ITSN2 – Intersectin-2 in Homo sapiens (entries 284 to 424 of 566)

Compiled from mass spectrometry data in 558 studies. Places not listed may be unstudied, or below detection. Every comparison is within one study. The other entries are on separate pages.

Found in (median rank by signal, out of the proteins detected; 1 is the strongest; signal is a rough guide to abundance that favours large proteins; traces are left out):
• lung adenocarcinoma cells — no. 3600 of 7100 (2 studies, 2200 to 5100)
• HAP1 cells — no. 3700 of 7200 (8 studies, middle half 2900 to 4500)
• KCNR cells — no. 4000 of 8700 (1 study)
• retinal pigment epithelium — no. 3700 of 7100 (1 study)
• glioma stem cells — no. 4000 of 8500 (2 studies, 3200 to 4800)
• iPSC-derived astrocytes — no. 3600 of 6900 (2 studies, 2500 to 4700)
• AML blasts — no. 3300 of 5800 (2 studies)
• skeletal muscle — no. 3100 of 5100 (1 study)
• patient-derived tumoroids — no. 3600 of 6600 (1 study)
• left ventricle — no. 3600 of 6700 (2 studies, 3200 to 4000)
• lung microvascular endothelial cells — no. 3000 of 4600 (1 study)
• MEG-01 cells — no. 3800 of 7300 (2 studies, 3600 to 3900)
• liver — no. 3400 of 6000 (6 studies, 1800 to 4600)
• GSC456 glioblastoma stem cells — no. 3700 of 7000 (1 study)
• MOLM-13 cells — no. 3800 of 7600 (2 studies, 2900 to 4800)
• 143B cells — no. 3000 of 4500 (1 study)
• intestinal epithelial cell monolayers — no. 3300 of 5500 (1 study)
• EOL-1 cells — no. 3400 of 5900 (1 study)
• T24 cells — no. 3900 of 7700 (2 studies, 3000 to 4800)
• tonsil — no. 3100 of 5000 (1 study)
• HEK293T cells — no. 3800 of 7400 (13 studies, middle half 3200 to 3900)
• PEO1 cells — no. 3500 of 6300 (1 study)
• AMO-1 cells — no. 3200 of 5300 (1 study)
• HT-29 cells — no. 4100 of 8300 (4 studies, 1700 to 5500)
• EBC-1 cells — no. 3800 of 7100 (1 study)
• cholangiocytes — no. 3900 of 7500 (1 study)
• Huh7 xenograft tumor (Homo sapiens with Mus musculus) — no. 3000 of 4400 (1 study)
• CD4+ CAR-T cells — no. 3200 of 5100 (1 study)
• vertebra bone marrow — no. 3300 of 5400 (1 study)
• microglia — no. 3900 of 7200 (1 study)
• U-87 MG cells — no. 4000 of 7900 (2 studies, 3700 to 4400)
• vertebra — no. 3400 of 5700 (1 study)
• SW480 cells — no. 3900 of 7400 (6 studies, 2800 to 4700)
• liver sinusoidal endothelial cells — no. 3800 of 6800 (1 study)
• KURAMOCHI cells — no. 3300 of 5100 (1 study)
• glioblastoma cells — no. 4300 of 8700 (2 studies)
• SH-SY5Y cells — no. 4200 of 8600 (8 studies, middle half 3800 to 4800)
• Ewing sarcoma cells — no. 3900 of 7300 (1 study)
• enteroids — no. 3700 of 6300 (1 study)
• LNCaP cells — no. 3700 of 6600 (3 studies, 3600 to 4000)
• Huh7 cells (Homo sapiens with Severe acute respiratory syndrome coronavirus 2) — no. 3500 of 5900 (2 studies, 2000 to 5100)
• H441 cells — no. 4100 of 7700 (2 studies, 4000 to 4100)
• embryonic stem cells — no. 4500 of 9300 (2 studies, 3500 to 5400)
• MEL202 R625G-DEG cells — no. 4100 of 7900 (1 study)
• transplanted colon organoids — no. 3800 of 6700 (1 study)
• PC-3 cells — no. 4000 of 7500 (5 studies, 2900 to 4400)
• A2780 cells — no. 4100 of 7600 (2 studies, 3900 to 4300)
• ML-2 cells — no. 3600 of 5800 (1 study)
• mobilized peripheral blood CD34+ cells — no. 4300 of 8300 (1 study)
• hepatocytes — no. 3400 of 5200 (1 study)
• cardiac organoids — no. 3900 of 6600 (1 study)
• leukemic stem/progenitor cells — no. 4200 of 7800 (1 study)
• BJ-5ta cells — no. 3800 of 6400 (1 study)
• MelJuSo cells — no. 3900 of 6700 (1 study)
• colon goblet cells — no. 4000 of 6800 (1 study)
• trophoblast stem cells — no. 3500 of 5200 (2 studies, 3000 to 3900)
• SNU-423 cells — no. 3900 of 6600 (1 study)
• DAOY cells — no. 4100 of 7000 (1 study)
• colon mucosa — no. 3400 of 4900 (1 study)
• Huh7 cells — no. 4200 of 7600 (7 studies, 3500 to 5200)
• GAMG cells — no. 4100 of 7000 (2 studies)
• LPS141 cells — no. 4000 of 6600 (1 study)
• 2-cell embryo — no. 3800 of 6100 (1 study)
• pancreatic cancer cells — no. 4100 of 7000 (2 studies)
• skin fibroblasts — no. 4000 of 6500 (2 studies, 2400 to 5600)
• induced pluripotent stem cells — no. 4400 of 7800 (5 studies, 3600 to 5400)
• NCI-H660 cells — no. 4800 of 9500 (1 study)
• dermal fibroblasts — no. 4200 of 7200 (2 studies, 3700 to 4700)
• skin organoid epidermis — no. 4200 of 7100 (1 study)
• iPSC-derived endothelial cells — no. 4100 of 6700 (1 study)
• OVCAR-3 cells — no. 4700 of 8700 (2 studies, 3900 to 5400)
• breast — no. 4300 of 7300 (1 study)
• liver metastasis — no. 4200 of 7000 (1 study)
• peripheral blood leukemia cells — no. 3800 of 5600 (1 study)
• Merkel cell carcinoma xenograft tumor (Homo sapiens with Mus musculus) — no. 5200 of 11000 (1 study)
• NCI-H1975 cells — no. 4500 of 7900 (1 study)
• MCF10A cells — no. 4200 of 6800 (4 studies, 2500 to 4800)
• choroid plexus organoids — no. 4000 of 6300 (1 study)
• Mast97 cells — no. 4800 of 8700 (1 study)
• NCI-H292 cells — no. 4000 of 6000 (1 study)
• intestinal organoid monolayers (Homo sapiens with microbial community) — no. 4100 of 6300 (1 study)
• MAST109 cells — no. 4800 of 8700 (1 study)
• H460 cells — no. 4200 of 6500 (1 study)
• COR-L24 cells — no. 4800 of 8500 (1 study)
• HFFF2 cells — no. 4200 of 6700 (1 study)
• synovial fibroblasts — no. 4000 of 6000 (1 study)
• HFFF2 cells (Homo sapiens with Human betaherpesvirus 5) — no. 4300 of 6800 (1 study)
• ovarian tumor — no. 4500 of 7300 (1 study)
• articular chondrocytes — no. 4500 of 7200 (1 study)
• OV231 cells — no. 4500 of 7200 (1 study)
• myocardium — no. 4100 of 6000 (1 study)
• 293T cells (Homo sapiens with Severe acute respiratory syndrome coronavirus 2) — no. 4600 of 7600 (1 study)
• HaCaT cells — no. 4900 of 8400 (3 studies, 2200 to 5100)
• 293T cells — no. 4600 of 7600 (1 study)
• KYSE-270 cells — no. 4900 of 8300 (1 study)
• Hep3B2.1-7 cells — no. 4400 of 6600 (1 study)
• lung tumor — no. 4400 of 6600 (3 studies, 2600 to 4400)
• iPSC-derived cardiomyocytes — no. 4200 of 6200 (3 studies, 1800 to 5800)
• germinal vesicle oocytes — no. 4200 of 6000 (1 study)
• HEK293 Flp-In cells — no. 5000 of 8400 (1 study)
• NB1 cells — no. 5000 of 8300 (2 studies, 4400 to 5700)
• colon organoids — no. 4900 of 7500 (1 study)
• Huh7 cells (Homo sapiens with MERS coronavirus) — no. 4700 of 6900 (1 study)
• lentoid bodies — no. 5300 of 8700 (1 study)
• placenta barrier model — no. 4800 of 7000 (1 study)
• T-REx-293 cells — no. 5400 of 8900 (1 study)
• iPSC-derived neurons — no. 5100 of 8100 (3 studies, 4000 to 5600)
• DLD-1 cells — no. 5500 of 9300 (2 studies)
• BE(2)-C cells — no. 5100 of 7400 (1 study)
• SK-N-BE(2) cells — no. 5100 of 7600 (1 study)
• SW1463 cells — no. 5600 of 8600 (1 study)

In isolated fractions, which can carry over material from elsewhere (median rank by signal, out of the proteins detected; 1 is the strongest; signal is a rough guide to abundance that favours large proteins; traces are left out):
• HEK293T cells, SEC61b-positive ER membrane vesicles — no. 180 of 1700 (1 study)
• PC-3 cells, membranes — no. 410 of 4600 (1 study)
• brain microvascular endothelial cells, extracellular vesicles — no. 610 of 2900 (1 study)
• HEK293T cells, microsomes — no. 960 of 5600 (1 study)
• blood plasma, depleted of abundant proteins — no. 620 of 2200 (1 study)
• fibroblasts, organelles (Homo sapiens with Murine respirovirus) — no. 1200 of 6700 (1 study)
• fibroblasts, organelles — no. 1300 of 6700 (1 study)
• plasma cells, cell surface — no. 960 of 3500 (1 study)
• Huh7 cells, nucleus — no. 1100 of 4200 (1 study)
• angular gyrus, sarkosyl-insoluble fraction — no. 1700 of 7500 (1 study)
• A549 cells, early endosomes (Homo sapiens with Influenza A virus) — no. 1700 of 7400 (1 study)
• glioblastoma cells, mitochondria-associated membranes — no. 1800 of 7500 (1 study)
• fibroblasts, nucleus (Homo sapiens with Murine respirovirus) — no. 1700 of 6600 (1 study)
• fibroblasts, nucleus — no. 1700 of 6600 (1 study)

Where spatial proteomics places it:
• mitochondrion (UniProt gives cytoplasm) — MRC-5 cells, fibroblasts
• nucleus (UniProt gives cytoplasm) — NCI-H2009 cells, NCI-H727 cells
• plasma membrane (UniProt gives cytoplasm) — HEK293 cells, iNeurons

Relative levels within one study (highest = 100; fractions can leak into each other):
• biliary tract cancer cell lines 100, haematopoietic and lymphoid cancer cell lines 95, pleura cancer cell lines 78, kidney cancer cell lines 73, down to thyroid cancer cells 46
• HCC1419 cells 100, BT-20 cells 86, MCF7 cells 64, SUM149PT cells 64, down to CAL-51 cells 54
• SUM185PE cells 100, MDA-MB-468 cells 94, MDA-MB-453 cells 72, HCC1937 cells 69, down to HCC2157 cells 33
• Kupffer cells 100, liver sinusoidal endothelial cells 23, hepatocytes 16, hepatic stellate cells 3
• foreskin fibroblasts 100, induced pluripotent stem cells 54, embryoid bodies 30
• HT-29 cells 100, RKO cells 91, induced pluripotent stem cells 50
• foreskin fibroblasts 100, embryoid bodies 48, embryonic stem cells 48
• HEL92.1.7 cells 100, SET-2 cells 95, SD-1 cells 80, ME-1 cells 72, down to HL-60 cells 19
• TT cells 100, SU.86.86 cells 78, COR-L24 cells 49, KYSE-270 cells 36
• HUVEC 100, iPSC-derived endothelial cells 57, induced pluripotent stem cells 10
• HuH-6 cells 100, SNU-182 cells 90, SNU-387 cells 64, PLC/PRF/5 cells 62, down to Hep3B cells 26
• NCI-H2030 cells 100, MCF7 cells 79, SK-MEL-2 cells 76, A431 cells 69, down to NCI-H1975 cells 39
• Panc 10.05 cells 100, PANC-1 cells 98, HPAC cells 94, AsPC-1 cells 61, down to SW1990 cells 51